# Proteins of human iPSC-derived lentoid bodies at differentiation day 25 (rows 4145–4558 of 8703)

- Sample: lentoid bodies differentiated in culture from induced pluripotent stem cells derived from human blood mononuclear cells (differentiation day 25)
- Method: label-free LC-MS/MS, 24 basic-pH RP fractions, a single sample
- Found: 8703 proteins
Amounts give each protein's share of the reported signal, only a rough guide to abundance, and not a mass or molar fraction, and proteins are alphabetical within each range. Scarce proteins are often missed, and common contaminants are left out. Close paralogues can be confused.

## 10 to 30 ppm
AAMP (Angio-associated migratory cell protein) [Q13685]; ABCA8 (ABC-type organic anion transporter ABCA8) [O94911]; ABCB6 (ATP-binding cassette sub-family B member 6) [Q9NP58]; ABCC1 (Multidrug resistance-associated protein 1) [P33527]; ABI3BP (Target of Nesh-SH3) [Q7Z7G0]; ABL1 (Tyrosine-protein kinase ABL1) [P00519]; ABLIM1 (Actin-binding LIM protein 1) [O14639]; ACADSB (Short/branched chain specific acyl-CoA dehydrogenase, mitochondrial) [P45954]; ACBD6 (Acyl-CoA-binding domain-containing protein 6) [Q9BR61]; ACSF3 (Malonate--CoA ligase ACSF3, mitochondrial) [Q4G176]; ACSL1 (Long-chain-fatty-acid--CoA ligase 1) [P33121].
ACSL4 (Long-chain-fatty-acid--CoA ligase 4) [O60488]; AFAP1 (Actin filament-associated protein 1) [Q8N556]; ALDH5A1 (Succinate-semialdehyde dehydrogenase, mitochondrial) [P51649]; ALKBH4 (Alpha-ketoglutarate-dependent dioxygenase alkB homolog 4) [Q9NXW9]; ANAPC2 (Anaphase-promoting complex subunit 2) [Q9UJX6]; ANKRD52 (Serine/threonine-protein phosphatase 6 regulatory ankyrin repeat subunit C) [Q8NB46]; ANKZF1 (tRNA endonuclease ANKZF1) [Q9H8Y5]; AP1G2 (AP-1 complex subunit gamma-like 2) [O75843]; AP1S2 (AP-1 complex subunit sigma-2) [P56377]; APOBEC3C (DNA dC->dU-editing enzyme APOBEC-3C) [Q9NRW3]; ARB2A (Cotranscriptional regulator ARB2A) [Q8WUF8].
ARF5 (ADP-ribosylation factor 5) [P84085]; ARG2 (Arginase-2, mitochondrial) [P78540]; ARHGAP12 (Rho GTPase-activating protein 12) [Q8IWW6]; ARHGAP29 (Rho GTPase-activating protein 29) [Q52LW3]; ARHGAP42 (Rho GTPase-activating protein 42) [A6NI28]; ARHGEF10 (Rho guanine nucleotide exchange factor 10) [O15013]; ARHGEF16 (Rho guanine nucleotide exchange factor 16) [Q5VV41]; ARID3B (AT-rich interactive domain-containing protein 3B) [Q8IVW6]; ARID4B (AT-rich interactive domain-containing protein 4B) [Q4LE39]; ASCC1 (Activating signal cointegrator 1 complex subunit 1) [Q8N9N2]; ATG16L1 (Autophagy-related protein 16-1) [Q676U5].
ATL2 (Atlastin-2) [Q8NHH9]; AVL9 (Late secretory pathway protein AVL9 homolog) [Q8NBF6]; BACH1 (Transcription regulator protein BACH1) [O14867]; BAG5 (BAG family molecular chaperone regulator 5) [Q9UL15]; BCL7A (B-cell CLL/lymphoma 7 protein family member A) [Q4VC05]; BCS1L (Mitochondrial chaperone BCS1) [Q9Y276]; BLOC1S1 (Biogenesis of lysosome-related organelles complex 1 subunit 1) [P78537]; BRD7 (Bromodomain-containing protein 7) [Q9NPI1]; BRD8 (Bromodomain-containing protein 8) [Q9H0E9]; C1orf122 (Uncharacterized protein C1orf122) [Q6ZSJ8]; C4A/C4B (Complement C4-A) [P0C0L4].
C6orf120 (UPF0669 protein C6orf120) [Q7Z4R8]; CADM4 (Cell adhesion molecule 4) [Q8NFZ8]; CAMK1 (Calcium/calmodulin-dependent protein kinase type 1) [Q14012]; CAND2 (Cullin-associated NEDD8-dissociated protein 2) [O75155]; CASTOR2 (Cytosolic arginine sensor for mTORC1 subunit 2) [A6NHX0]; CAVIN2 (Caveolae-associated protein 2) [O95810]; CAVIN3 (Caveolae-associated protein 3) [Q969G5]; CBFB (Core-binding factor subunit beta) [Q13951]; CCDC12 (Coiled-coil domain-containing protein 12) [Q8WUD4]; CCND2 (G1/S-specific cyclin-D2) [P30279]; CD46 (Membrane cofactor protein) [P15529].
CD99L2 (CD99 antigen-like protein 2) [Q8TCZ2]; CDC123 (Translation initiation factor eIF2 assembly protein) [O75794]; CDC16 (Cell division cycle protein 16 homolog) [Q13042]; CDC27 (Cell division cycle protein 27 homolog) [P30260]; CDS2 (Phosphatidate cytidylyltransferase 2) [O95674]; CEP97 (Centrosomal protein of 97 kDa) [Q8IW35]; CEPT1 (Choline/ethanolaminephosphotransferase 1) [Q9Y6K0]; CHCHD2/CHCHD2P9 (Coiled-coil-helix-coiled-coil-helix domain-containing protein 2) [Q9Y6H1]; CHD7 (Chromodomain-helicase-DNA-binding protein 7) [Q9P2D1]; CHGA (Chromogranin-A) [P10645]; CHM (Rab proteins geranylgeranyltransferase component A 1) [P24386].
CHMP1B (Charged multivesicular body protein 1b) [Q7LBR1]; CIC (Protein capicua homolog) [Q96RK0]; CIZ1 (Cip1-interacting zinc finger protein) [Q9ULV3]; CLCC1 (Chloride channel CLIC-like protein 1) [Q96S66]; CLN6 (Ceroid-lipofuscinosis neuronal protein 6) [Q9NWW5]; CMYA5 (Cardiomyopathy-associated protein 5) [Q8N3K9]; CNTFR (Ciliary neurotrophic factor receptor subunit alpha) [P26992]; COA7 (Cytochrome c oxidase assembly factor 7) [Q96BR5]; COL4A5 (Collagen alpha-5(IV) chain) [P29400]; COL4A6 (Collagen alpha-6(IV) chain) [Q14031]; COLEC11 (Collectin-11) [Q9BWP8].
CPVL (Probable serine carboxypeptidase CPVL) [Q9H3G5]; CPXM2 (Inactive carboxypeptidase-like protein X2) [Q8N436]; CRISPLD1 (Cysteine-rich secretory protein LCCL domain-containing 1) [Q9H336]; CRYM (Ketimine reductase mu-crystallin) [Q14894]; CTSH (Pro-cathepsin H) [P09668]; CYP20A1 (Cytochrome P450 20A1) [Q6UW02]; CYP27A1 (Sterol 26-hydroxylase, mitochondrial) [Q02318]; DAAM1 (Disheveled-associated activator of morphogenesis 1) [Q9Y4D1]; DACH1 (Dachshund homolog 1) [Q9UI36]; DAP (Death-associated protein 1) [P51397]; DCAF1 (DDB1- and CUL4-associated factor 1) [Q9Y4B6].
DCAF13 (DDB1- and CUL4-associated factor 13) [Q9NV06]; DCTN6 (Dynactin subunit 6) [O00399]; DCX (Neuronal migration protein doublecortin) [O43602]; DDHD2 (Triacylglycerol hydrolase DDHD2) [O94830]; DDX51 (ATP-dependent RNA helicase DDX51) [Q8N8A6]; DHCR24 (Delta(24)-sterol reductase) [Q15392]; DHX37 (Probable ATP-dependent RNA helicase DHX37) [Q8IY37]; DNAJC25 (DnaJ homolog subfamily C member 25) [Q9H1X3]; DOK1 (Docking protein 1) [Q99704]; DPP10 (Inactive dipeptidyl peptidase 10) [Q8N608]; DUS3L (tRNA-dihydrouridine(47) synthase [NAD(P)(+)]-like) [Q96G46].
DUSP14 (Dual specificity protein phosphatase 14) [O95147]; ECM1 (Extracellular matrix protein 1) [Q16610]; ECT2 (Protein ECT2) [Q9H8V3]; EFR3A (Protein EFR3 homolog A) [Q14156]; EHBP1L1 (EH domain-binding protein 1-like protein 1) [Q8N3D4]; EIF1AD (Probable RNA-binding protein EIF1AD) [Q8N9N8]; ELMO1 (Engulfment and cell motility protein 1) [Q92556]; EMC7 (Endoplasmic reticulum membrane protein complex subunit 7) [Q9NPA0]; EML2 (Echinoderm microtubule-associated protein-like 2) [O95834]; ERCC2 (General transcription and DNA repair factor IIH helicase subunit XPD) [P18074]; ERI3 (ERI1 exoribonuclease 3) [O43414].
ETHE1 (Persulfide dioxygenase ETHE1, mitochondrial) [O95571]; EXD2 (Exonuclease 3'-5' domain-containing protein 2) [Q9NVH0]; EXOSC5 (Exosome complex component RRP46) [Q9NQT4]; FABP1 (Fatty acid-binding protein, liver) [P07148]; FCHO2 (F-BAR domain only protein 2) [Q0JRZ9]; FERMT3 (Fermitin family homolog 3) [Q86UX7]; FGD1 (FYVE, RhoGEF and PH domain-containing protein 1) [P98174]; FLRT3 (Leucine-rich repeat transmembrane protein FLRT3) [Q9NZU0]; FRMD6 (FERM domain-containing protein 6) [Q96NE9]; FUCA2 (Plasma alpha-L-fucosidase) [Q9BTY2]; FUT11 (GDP-fucose protein O-fucosyltransferase 4) [Q495W5].
FXN (Frataxin, mitochondrial) [Q16595]; FYTTD1 (UAP56-interacting factor) [Q96QD9]; GAB1 (GRB2-associated-binding protein 1) [Q13480]; GABARAPL2 (Gamma-aminobutyric acid receptor-associated protein-like 2) [P60520]; GADD45GIP1 (Large ribosomal subunit protein mL64) [Q8TAE8]; GALNT5 (Polypeptide N-acetylgalactosaminyltransferase 5) [Q7Z7M9]; GAP43 (Neuromodulin) [P17677]; GATD1 (Glutamine amidotransferase-like class 1 domain-containing protein 1) [Q8NB37]; GCC1 (GRIP and coiled-coil domain-containing protein 1) [Q96CN9]; GCLM (Glutamate--cysteine ligase regulatory subunit) [P48507]; GET4 (Golgi to ER traffic protein 4 homolog) [Q7L5D6].
GFM2 (Ribosome-releasing factor 2, mitochondrial) [Q969S9]; GGCX (Vitamin K-dependent gamma-carboxylase) [P38435]; GLE1 (mRNA export factor GLE1) [Q53GS7]; GLUL (Glutamine synthetase) [P15104]; GNAQ (Guanine nucleotide-binding protein G(q) subunit alpha) [P50148]; GNB1L (Guanine nucleotide-binding protein subunit beta-like protein 1) [Q9BYB4]; GNG8 (Guanine nucleotide-binding protein G(I)/G(S)/G(O) subunit gamma-8) [Q9UK08]; GNPAT (Dihydroxyacetone phosphate acyltransferase) [O15228]; GPC2 (Glypican-2) [Q8N158]; GPC3 (Glypican-3) [P51654]; GPHN (Gephyrin) [Q9NQX3].
GPN1 (GPN-loop GTPase 1) [Q9HCN4]; GSDMD (Gasdermin-D) [P57764]; GSPT2 (Eukaryotic peptide chain release factor GTP-binding subunit ERF3B) [Q8IYD1]; GTF2H2C/GTF2H2 (General transcription factor IIH subunit 2-like protein) [Q6P1K8]; GTF3C2 (General transcription factor 3C polypeptide 2) [Q8WUA4]; GUCY1A2 (Guanylate cyclase soluble subunit alpha-2) [P33402]; GULP1 (PTB domain-containing engulfment adapter protein 1) [Q9UBP9]; GUSB (Beta-glucuronidase) [P08236]; HEATR5B (HEAT repeat-containing protein 5B) [Q9P2D3]; HEATR6 (HEAT repeat-containing protein 6) [Q6AI08]; HELZ (Probable helicase with zinc finger domain) [P42694].
HEXIM2 (Protein HEXIM2) [Q96MH2]; HMBOX1 (Homeobox-containing protein 1) [Q6NT76]; HMGN5 (High mobility group nucleosome-binding domain-containing protein 5) [P82970]; HOMER1 (Homer protein homolog 1) [Q86YM7]; HOPX (Homeodomain-only protein) [Q9BPY8]; HPS6 (BLOC-2 complex member HPS6) [Q86YV9]; HSDL1 (Inactive hydroxysteroid dehydrogenase-like protein 1) [Q3SXM5]; HTRA2 (Serine protease HTRA2, mitochondrial) [O43464]; IDH3G (Isocitrate dehydrogenase [NAD] subunit gamma, mitochondrial) [P51553]; IFIT3 (Interferon-induced protein with tetratricopeptide repeats 3) [O14879]; IFT25 (Intraflagellar transport protein 25 homolog) [Q9Y547].
IGF1R (Insulin-like growth factor 1 receptor) [P08069]; IKBKB (Inhibitor of nuclear factor kappa-B kinase subunit beta) [O14920]; IKBKG (NF-kappa-B essential modulator) [Q9Y6K9]; IMPACT (Protein IMPACT) [Q9P2X3]; INPP1 (Inositol polyphosphate 1-phosphatase) [P49441]; INTS8 (Integrator complex subunit 8) [Q75QN2]; IPO13 (Importin-13) [O94829]; ITGA8 (Integrin alpha-8) [P53708]; IVD (Isovaleryl-CoA dehydrogenase, mitochondrial) [P26440]; JAG1 (Protein jagged-1) [P78504]; KDM3A (Lysine-specific demethylase 3A) [Q9Y4C1].
KDR (Vascular endothelial growth factor receptor 2) [P35968]; KHDRBS3 (KH domain-containing, RNA-binding, signal transduction-associated protein 3) [O75525]; KIAA2013 (Uncharacterized protein KIAA2013) [Q8IYS2]; KIDINS220 (Kinase D-interacting substrate of 220 kDa) [Q9ULH0]; KIF20B (Kinesin-like protein KIF20B) [Q96Q89]; KIF3B (Kinesin-like protein KIF3B) [O15066]; KLHL22 (Kelch-like protein 22) [Q53GT1]; KRT7 (Keratin, type II cytoskeletal 7) [P08729]; LAMTOR4 (Ragulator complex protein LAMTOR4) [Q0VGL1]; LEO1 (RNA polymerase-associated protein LEO1) [Q8WVC0]; LPCAT3 (Lysophospholipid acyltransferase 5) [Q6P1A2].
LRCH1 (Leucine-rich repeat and calponin homology domain-containing protein 1) [Q9Y2L9]; LSM12 (Protein LSM12) [Q3MHD2]; LTV1 (Protein LTV1 homolog) [Q96GA3]; MAD2L1 (Mitotic spindle assembly checkpoint protein MAD2A) [Q13257]; MAGT1 (Dolichyl-diphosphooligosaccharide--protein glycosyltransferase subunit MAGT1) [Q9H0U3]; MAML2 (Mastermind-like protein 2) [Q8IZL2]; MAN1A2 (Mannosyl-oligosaccharide 1,2-alpha-mannosidase IB) [O60476]; MAPK8 (Mitogen-activated protein kinase 8) [P45983]; MARK2 (Serine/threonine-protein kinase MARK2) [Q7KZI7]; MAU2 (MAU2 chromatid cohesion factor homolog) [Q9Y6X3]; MBD3 (Methyl-CpG-binding domain protein 3) [O95983].
MEAF6 (Chromatin modification-related protein MEAF6) [Q9HAF1]; MECOM (Histone-lysine N-methyltransferase MECOM) [Q03112]; MED15 (Mediator of RNA polymerase II transcription subunit 15) [Q96RN5]; MED17 (Mediator of RNA polymerase II transcription subunit 17) [Q9NVC6]; MED28 (Mediator of RNA polymerase II transcription subunit 28) [Q9H204]; MEGF6 (Multiple epidermal growth factor-like domains protein 6) [O75095]; MEIS1/MEIS2 (Homeobox protein Meis1) [O00470]; METTL16 (RNA N(6)-adenosine-methyltransferase METTL16) [Q86W50]; MFN1 (Mitofusin-1) [Q8IWA4]; MFSD10 (Major facilitator superfamily domain-containing protein 10) [Q14728]; MID1 (E3 ubiquitin-protein ligase Midline-1) [O15344].
MIDEAS (Mitotic deacetylase-associated SANT domain protein) [Q6PJG2]; MIPEP (Mitochondrial intermediate peptidase) [Q99797]; MLST8 (Target of rapamycin complex subunit LST8) [Q9BVC4]; MNAT1 (CDK-activating kinase assembly factor MAT1) [P51948]; MORC3 (MORC family CW-type zinc finger protein 3) [Q14149]; MPHOSPH8 (M-phase phosphoprotein 8) [Q99549]; MPO (Myeloperoxidase) [P05164]; MRPL22 (Large ribosomal subunit protein uL22m) [Q9NWU5]; MRPL24 (Large ribosomal subunit protein uL24m) [Q96A35]; MRPL48 (Large ribosomal subunit protein mL48) [Q96GC5]; MRPL50 (Large ribosomal subunit protein mL50) [Q8N5N7].
MRPL53 (Large ribosomal subunit protein mL53) [Q96EL3]; MRPL58 (Large ribosomal subunit protein mL62) [Q14197]; MRPS12 (Small ribosomal subunit protein uS12m) [O15235]; MRPS31 (Small ribosomal subunit protein mS31) [Q92665]; MRPS6 (Small ribosomal subunit protein bS6m) [P82932]; MSH3 (DNA mismatch repair protein Msh3) [P20585]; MSI2 (RNA-binding protein Musashi homolog 2) [Q96DH6]; MTMR12 (Myotubularin-related protein 12) [Q9C0I1]; MXRA7 (Matrix-remodeling-associated protein 7) [P84157]; MYL3 (Myosin light chain 3) [P08590]; NDC1 (Nucleoporin NDC1) [Q9BTX1].
NDUFV3 (NADH dehydrogenase [ubiquinone] flavoprotein 3, mitochondrial) [P56181]; NEK3 (Serine/threonine-protein kinase Nek3) [P51956]; NEPRO (Nucleolus and neural progenitor protein) [Q6NW34]; NF2 (Merlin) [P35240]; NFYA (Nuclear transcription factor Y subunit alpha) [P23511]; NGDN (Neuroguidin) [Q8NEJ9]; NHSL2 (NHS-like protein 2) [Q5HYW2]; NMRAL1 (NmrA-like family domain-containing protein 1) [Q9HBL8]; NOB1 (RNA-binding protein NOB1) [Q9ULX3]; NOL10 (Nucleolar protein 10) [Q9BSC4]; NOL11 (Nucleolar protein 11) [Q9H8H0].
NPHP3 (Nephrocystin-3) [Q7Z494]; NR2F2/NR2F1 (COUP transcription factor 2) [P24468]; NR2F6 (Nuclear receptor subfamily 2 group F member 6) [P10588]; NR3C1 (Glucocorticoid receptor) [P04150]; NRAS (GTPase NRas) [P01111]; NRK (Nik-related protein kinase) [Q7Z2Y5]; NSD2 (Histone-lysine N-methyltransferase NSD2) [O96028]; NSUN5 (28S rRNA (cytosine-C(5))-methyltransferase) [Q96P11]; NT5C3B (7-methylguanosine phosphate-specific 5'-nucleotidase) [Q969T7]; NTAN1 (Protein N-terminal asparagine amidohydrolase) [Q96AB6]; NUCKS1 (Nuclear ubiquitous casein and cyclin-dependent kinase substrate 1) [Q9H1E3].
NUDT16 (U8 snoRNA-decapping enzyme) [Q96DE0]; NUDT2 (Bis(5'-nucleosyl)-tetraphosphatase [asymmetrical]) [P50583]; NUP210 (Nuclear pore membrane glycoprotein 210) [Q8TEM1]; ODF2 (Outer dense fiber protein 2) [Q5BJF6]; P4HA3 (Prolyl 4-hydroxylase subunit alpha-3) [Q7Z4N8]; PACS2 (Phosphofurin acidic cluster sorting protein 2) [Q86VP3]; PARD3 (Partitioning defective 3 homolog) [Q8TEW0]; PARG (Poly(ADP-ribose) glycohydrolase) [Q86W56]; PARP14 (Protein mono-ADP-ribosyltransferase PARP14) [Q460N5]; PARP4 (Protein mono-ADP-ribosyltransferase PARP4) [Q9UKK3]; PAXX (Protein PAXX) [Q9BUH6].
PBX1 (Pre-B-cell leukemia transcription factor 1) [P40424]; PCIF1 (mRNA (2'-O-methyladenosine-N(6)-)-methyltransferase) [Q9H4Z3]; PCYOX1L (Prenylcysteine oxidase 1-like) [Q8NBM8]; PDCL (Phosducin-like protein) [Q13371]; PDE5A (cGMP-specific 3',5'-cyclic phosphodiesterase) [O76074]; PDE6D (Retinal rod rhodopsin-sensitive cGMP 3',5'-cyclic phosphodiesterase subunit delta) [O43924]; PDGFRA (Platelet-derived growth factor receptor alpha) [P16234]; PDHX (Pyruvate dehydrogenase protein X component, mitochondrial) [O00330]; PEX3 (Peroxisomal biogenesis factor 3) [P56589]; PHRF1 (PHD and RING finger domain-containing protein 1) [Q9P1Y6]; PHYHD1 (Phytanoyl-CoA dioxygenase domain-containing protein 1) [Q5SRE7].
PIEZO1 (Piezo-type mechanosensitive ion channel component 1) [Q92508]; PIKFYVE (1-phosphatidylinositol 3-phosphate 5-kinase) [Q9Y2I7]; PJA2 (E3 ubiquitin-protein ligase Praja-2) [O43164]; PLEKHG2 (Pleckstrin homology domain-containing family G member 2) [Q9H7P9]; PLEKHM2 (Pleckstrin homology domain-containing family M member 2) [Q8IWE5]; PLVAP (Plasmalemma vesicle-associated protein) [Q9BX97]; PNO1 (RNA-binding protein PNO1) [Q9NRX1]; POLG2 (DNA polymerase subunit gamma-2) [Q9UHN1]; POLR2L (DNA-directed RNA polymerases I, II, and III subunit RPABC5) [P62875]; POLR3B (DNA-directed RNA polymerase III subunit RPC2) [Q9NW08]; POLR3E (DNA-directed RNA polymerase III subunit RPC5) [Q9NVU0].
PPIL4 (Peptidyl-prolyl cis-trans isomerase-like 4) [Q8WUA2]; PPL (Periplakin) [O60437]; PPM1B (Protein phosphatase 1B) [O75688]; PPP1CC (Serine/threonine-protein phosphatase PP1-gamma catalytic subunit) [P36873]; PPP2R1B (Serine/threonine-protein phosphatase 2A 65 kDa regulatory subunit A beta isoform) [P30154]; PPP2R5A (Serine/threonine-protein phosphatase 2A 56 kDa regulatory subunit alpha isoform) [Q15172]; PRIM1 (DNA primase small subunit) [P49642]; PRIM2 (DNA primase large subunit) [P49643]; PRKCB (Protein kinase C beta type) [P05771]; PRKD1 (Serine/threonine-protein kinase D1) [Q15139]; PRPF38B (Pre-mRNA-splicing factor 38B) [Q5VTL8].
PRTFDC1 (Phosphoribosyltransferase domain-containing protein 1) [Q9NRG1]; PTPRA (Receptor-type tyrosine-protein phosphatase alpha) [P18433]; PTPRG (Receptor-type tyrosine-protein phosphatase gamma) [P23470]; PTPRS (Receptor-type tyrosine-protein phosphatase S) [Q13332]; PUM2 (Pumilio homolog 2) [Q8TB72]; PVR (Poliovirus receptor) [P15151]; Q6ZSR9 (Uncharacterized protein FLJ45252); QSOX2 (Sulfhydryl oxidase 2) [Q6ZRP7]; RAB1A (Ras-related protein Rab-1A) [P62820]; RAB3D (Ras-related protein Rab-3D) [O95716]; RAB5B (Ras-related protein Rab-5B) [P61020].
RALBP1 (RalA-binding protein 1) [Q15311]; RB1 (Retinoblastoma-associated protein) [P06400]; RBM4B (RNA-binding protein 4B) [Q9BQ04]; RBM6 (RNA-binding protein 6) [P78332]; RBPJ (Recombining binding protein suppressor of hairless) [Q06330]; RCC1L (RCC1-like G exchanging factor-like protein) [Q96I51]; RELB (Transcription factor RelB) [Q01201]; REPIN1 (DNA-binding protein REPIN1) [Q9BWE0]; RFTN2 (Raftlin-2) [Q52LD8]; RGS10 (Regulator of G-protein signaling 10) [O43665]; RHOB (Rho-related GTP-binding protein RhoB) [P62745].
RICTOR (Rapamycin-insensitive companion of mTOR) [Q6R327]; RIF1 (Telomere-associated protein RIF1) [Q5UIP0]; RING1 (E3 ubiquitin-protein ligase RING1) [Q06587]; RINT1 (RAD50-interacting protein 1) [Q6NUQ1]; RIOK1 (Serine/threonine-protein kinase RIO1) [Q9BRS2]; RIOK2 (Serine/threonine-protein kinase RIO2) [Q9BVS4]; RPF2 (Ribosome production factor 2 homolog) [Q9H7B2]; RPP40 (Ribonuclease P protein subunit p40) [O75818]; RPS15 (Small ribosomal subunit protein uS19) [P62841]; RRP8 (Ribosomal RNA-processing protein 8) [O43159]; S100A6 (Protein S100-A6) [P06703].
SCD (Stearoyl-CoA desaturase) [O00767]; SDC2 (Syndecan-2) [P34741]; SESTD1 (SEC14 domain and spectrin repeat-containing protein 1) [Q86VW0]; SIRT3 (NAD-dependent protein deacetylase sirtuin-3, mitochondrial) [Q9NTG7]; SIRT5 (NAD-dependent protein deacylase sirtuin-5, mitochondrial) [Q9NXA8]; SLC12A9 (Solute carrier family 12 member 9) [Q9BXP2]; SLC17A5 (Sialin) [Q9NRA2]; SLC25A22 (Mitochondrial glutamate carrier 1) [Q9H936]; SLC30A9 (Proton-coupled zinc antiporter SLC30A9, mitochondrial) [Q6PML9]; SLC4A4 (Electrogenic sodium bicarbonate cotransporter 1) [Q9Y6R1]; SLC4A7 (Sodium bicarbonate cotransporter 3) [Q9Y6M7].
SNF8 (Vacuolar-sorting protein SNF8) [Q96H20]; SNRNP27 (U4/U6.U5 small nuclear ribonucleoprotein 27 kDa protein) [Q8WVK2]; SNRPG/SNRPGP15 (Small nuclear ribonucleoprotein G) [P62308]; SNX15 (Sorting nexin-15) [Q9NRS6]; SNX7 (Sorting nexin-7) [Q9UNH6]; SOAT1 (Sterol O-acyltransferase 1) [P35610]; SORT1 (Sortilin) [Q99523]; SPCS3 (Signal peptidase complex subunit 3) [P61009]; SPG7 (Mitochondrial inner membrane m-AAA protease component paraplegin) [Q9UQ90]; SPRYD4 (SPRY domain-containing protein 4) [Q8WW59]; SRPK2 (SRSF protein kinase 2) [P78362].
SRPX (Sushi repeat-containing protein SRPX) [P78539]; STARD10 (START domain-containing protein 10) [Q9Y365]; STARD3NL (STARD3 N-terminal-like protein) [O95772]; STK3 (Serine/threonine-protein kinase 3) [Q13188]; STRA6 (Receptor for retinol uptake STRA6) [Q9BX79]; STX6 (Syntaxin-6) [O43752]; SUGP1 (SURP and G-patch domain-containing protein 1) [Q8IWZ8]; SURF6 (Surfeit locus protein 6) [O75683]; SZRD1 (SUZ RNA-binding domain-containing) [Q7Z422]; TAF2 (Transcription initiation factor TFIID subunit 2) [Q6P1X5]; TAF7 (Transcription initiation factor TFIID subunit 7) [Q15545].
TAX1BP1 (Tax1-binding protein 1) [Q86VP1]; TBC1D22A (TBC1 domain family member 22A) [Q8WUA7]; TEAD1 (Transcriptional enhancer factor TEF-1) [P28347]; TECPR2 (Tectonin beta-propeller repeat-containing protein 2) [O15040]; TFPI2 (Tissue factor pathway inhibitor 2) [P48307]; TGFBRAP1 (Transforming growth factor-beta receptor-associated protein 1) [Q8WUH2]; THBS2 (Thrombospondin-2) [P35442]; THG1L (Probable tRNA(His) guanylyltransferase) [Q9NWX6]; TIMMDC1 (Complex I assembly factor TIMMDC1, mitochondrial) [Q9NPL8]; TINAGL1 (Tubulointerstitial nephritis antigen-like) [Q9GZM7]; TLK2 (Serine/threonine-protein kinase tousled-like 2) [Q86UE8].
TMEM106B (Transmembrane protein 106B) [Q9NUM4]; TNIK (TRAF2 and NCK-interacting protein kinase) [Q9UKE5]; TNRC6B (Trinucleotide repeat-containing gene 6B protein) [Q9UPQ9]; TOM1L2 (TOM1-like protein 2) [Q6ZVM7]; TOMM6 (Mitochondrial import receptor subunit TOM6 homolog) [Q96B49]; TOR4A (Torsin-4A) [Q9NXH8]; TRAFD1 (TRAF-type zinc finger domain-containing protein 1) [O14545]; TRIM2 (Tripartite motif-containing protein 2) [Q9C040]; TRIM21 (E3 ubiquitin-protein ligase TRIM21) [P19474]; TRIM38 (E3 ubiquitin-protein ligase TRIM38) [O00635]; TRPS1 (Zinc finger transcription factor Trps1) [Q9UHF7].
TXNL4A (Thioredoxin-like protein 4A) [P83876]; UBAC2 (Ubiquitin-associated domain-containing protein 2) [Q8NBM4]; UBAP1 (Ubiquitin-associated protein 1) [Q9NZ09]; UBR2 (E3 ubiquitin-protein ligase UBR2) [Q8IWV8]; UEVLD (Ubiquitin-conjugating enzyme E2 variant 3) [Q8IX04]; UIMC1 (BRCA1-A complex subunit RAP80) [Q96RL1]; UNC13B (Protein unc-13 homolog B) [O14795]; UPF3B (Regulator of nonsense transcripts 3B) [Q9BZI7]; URI1 (Unconventional prefoldin RPB5 interactor 1) [O94763]; USP11 (Ubiquitin carboxyl-terminal hydrolase 11) [P51784]; USP28 (Ubiquitin carboxyl-terminal hydrolase 28) [Q96RU2].
VEZF1 (Vascular endothelial zinc finger 1) [Q14119]; VIPAS39 (Spermatogenesis-defective protein 39 homolog) [Q9H9C1]; VPS37B (Vacuolar protein sorting-associated protein 37B) [Q9H9H4]; VPS54 (Vacuolar protein sorting-associated protein 54) [Q9P1Q0]; VRK1 (Serine/threonine-protein kinase VRK1) [Q99986]; VWA8 (von Willebrand factor A domain-containing protein 8) [A3KMH1]; WIPF2 (WAS/WASL-interacting protein family member 2) [Q8TF74]; YOD1 (Ubiquitin thioesterase OTU1) [Q5VVQ6]; YTHDC2 (3'-5' RNA helicase YTHDC2) [Q9H6S0]; ZFP36L1 (mRNA decay activator protein ZFP36L1) [Q07352]; ZMAT3 (Zinc finger matrin-type protein 3) [Q9HA38].
ZNF22 (Zinc finger protein 22) [P17026]; ZNF423 (Zinc finger protein 423) [Q2M1K9]; ZNF451 (E3 SUMO-protein ligase ZNF451) [Q9Y4E5]; ZNF521 (Zinc finger protein 521) [Q96K83]; ZNF574 (Zinc finger protein 574) [Q6ZN55]; ZNF622 (Cytoplasmic 60S subunit biogenesis factor ZNF622) [Q969S3]; ZNF629 (Zinc finger protein 629) [Q9UEG4].